# Cytochrome c oxidase subunit 6C (APZ42_014157) in Daphnia magna

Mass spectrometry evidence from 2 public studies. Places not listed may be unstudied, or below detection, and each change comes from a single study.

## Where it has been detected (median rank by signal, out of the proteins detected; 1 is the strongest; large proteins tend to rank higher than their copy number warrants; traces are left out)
- gut [rank 240 of 5000 (1 study)]
- whole body [rank 270 of 4400 (1 study)]
- whole organism [rank 780 of 2300 (1 study)]